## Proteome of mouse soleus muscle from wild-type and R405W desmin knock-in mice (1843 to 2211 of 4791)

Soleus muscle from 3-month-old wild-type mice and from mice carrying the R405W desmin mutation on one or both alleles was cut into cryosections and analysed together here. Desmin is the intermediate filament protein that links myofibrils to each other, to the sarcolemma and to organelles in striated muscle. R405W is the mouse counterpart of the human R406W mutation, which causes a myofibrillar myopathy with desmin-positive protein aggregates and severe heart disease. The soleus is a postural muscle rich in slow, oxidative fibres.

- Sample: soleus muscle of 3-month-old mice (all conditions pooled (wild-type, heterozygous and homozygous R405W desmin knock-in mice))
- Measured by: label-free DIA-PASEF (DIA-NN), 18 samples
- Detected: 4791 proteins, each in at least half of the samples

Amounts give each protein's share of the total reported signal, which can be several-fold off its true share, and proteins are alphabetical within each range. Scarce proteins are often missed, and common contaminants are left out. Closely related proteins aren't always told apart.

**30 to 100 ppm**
Aasdhppt; Abcd3; Abraxas2; Ace; Acsf3; Add1; Add3; Adprs; Aebp1; Afm; Akap1; Akt2; Aldh3a2; Aldh5a1; Alpk3; Ank1; Ank2; Apmap; Apoa4; Arfgap1; Arfgef2; Arhgap1; Arhgap10; Armc1; Arpc1b; Arpc3.
Asap2; Asl; Asph; Ate1; Atox1; Atp1b3; Atp1b4; Atp2a3; Atp6v1h; Atpaf1; Azgp1; B9d2; Babam1; Bax; Bnip3; C8g; Cab39l; Cacng6; Camk1; Cap1; Ccdc51; Ccdc90b; Ccny; Cd200; Cd2ap; Cdc34.
Cdipt; Cdnf; Ces1d; Cfb; Cfh; Chkb; Chordc1; Chtop; Clpb; Clpx; Cltb; Cnp; Coasy; Col8a2; Copb1; Coq8b; Coro1b; Cpn1; Cpne1; Cpq; Crip2; Ctps1/Ctps2; Cul1; Dapk2; Dbn1; Dcaf6.
Dcakd; Dctn3; Ddah1; Ddx17; Ddx19a; Ddx21; Ddx47; Dek; Dguok; Dhx15/Dhx8; Diablo; Dnajb11; Dnajb2; Dnajc5; Dnajc7; Dpm1; Dusp28; Echdc3; Egfr; Eif2d; Eif3k; Eif5b; Emc10; Emc7; Entpd2; Eps15l1.
Epx; Erap1; Erbin; Erp29; Erp44; Etfrf1; F2; Fam114a2; FAM120A; Fbln1; Fbxl22; Fetub; Fhod1; Filip1; Fitm2; Fkbp5; Flad1; Fmo2; Fn3k; Fntb; Galk1; Gar1; Gcn1; Gfpt1; Gimap4; Glrx5.
Gnaq; Gphn; Gpihbp1; Gsk3a; Gsk3b/Gsk3a; H2-D1; Hal; Hax1; Hdhd3; Hectd3; Hif1an; Hk1; Hm13; Hras; Hsd17b12; Hspa14; Hspb8; Iba57; Igkc; Imp4; Impdh2; Inpp4b; Inppl1; Irgm1; Islr; Ist1.
Itgb6; Itm2b; Khsrp; Kif1b; Klc1; Lamtor1; Larp1; Lgals3; Lipe; Lman1; Lpcat3; Lpin1; Lrp1; Luc7l2/Luc7l; Lypla1; Lzic; Mapk3; Mcam; Mfge8; Mical3; Micu1; Mipep; Mix23; Mob1b/Mob1a; Mob4; Mrc2.
Mrpl10; Mrpl14; Mrpl24; Mrpl28; Mrpl3; Mrpl4; Mrps18c; Mrps23; Mrps24; Mrps28; Mrps6; Mrps7; Msrb2; Msrb3; Mtatp8; Mterf2; Mtif2; Mtrex; Myl10; Naa20; Naa25; Naalad2/Folh1; Ncam1; Ncoa7; Nefh; Nfix.
Nhlrc2; Nlrx1; Nmt1; Nop56; Nop58; Nptn; Nqo2; Nsdhl; Nudt16; Nudt2; Nudt21; Nudt7; Numa1; Nup54; Nup93; Osbpl1a; Osbpl9; Oxnad1; Pars2; Parva; Pcnt; Pecam1; Pfdn2; Pfkl; Pgls; Pgm2.
Pgm3; Pgrmc2; Pi4k2a; Pigs; Pin4; Plbd1; Plin1; Plpp3; Podn; Pof1b; Polr2a; Pon2; Por; Ppic; Ppip5k1; Ppm1f; Ppp1r21; Ppp1r9b; Ppp2r5e; Preb; Prkaa1; Prkacb; Prkcq; Prmt5; Prpf8; Prps1/Prps2.
Prrc2c; Psap; Psma2; Pspc1; Ptgr3; Ptma; Pxn; Q9CRC3 (UPF0235 protein C15orf40 homolog); Qrsl1; Rab22a; Rad23a; Rbm14; Rbm39; Rcn1; Rdh14; Retreg1; Ripor2/Ripor1; Rnf123; Rpl37a; Rprd2; Rps27; Rps6kb2; Rrad; Rras2; Rsl1d1; Rwdd1.
Safb; Sars2; Scarb2; Scn4a/Scn8a/Scn1a/…; Sec61b; Sephs1; Septin9; Serping1; Setd3; Sf1; Sf3b1; Sik3; Slain2; Slc16a3; Slc44a2; Slk; Smc1a; Snrpd2; Snu13; Snx5; Sparc; Spart; Spg7; Srp54; Srpra; Ssu72.
Stac3; Stk24/Stk26/Stk25; Stk38; Stk38l; Strip1/Strip2; Stub1; Sun1; Surf1; Surf4; Syne1; Syne2; Tango2; Tbce; Thrap3; Thtpa; Tigar; Timm10; Timm29; Tjp1; Tmed1; Tmem126b; Tmem38b; Tmlhe; Tmx1; Tmx2; Tnpo1.
Tor1aip1; Tpd52; Trappc11; Trim16; Trim7; Trir; Trmu; Tsn; Tsnax; Tsr1; Ttll12; Twf1; Txnip; Uba5; Ube2h; Ube2r2; Ube4b; Ubr4; Uchl5; Ufc1; Uprt; Usp7; Vps16; Vps25; Vps26b; Wdr26.
Yars2; Yme1l1; Ythdc2; Ythdf3; Zbtb8os.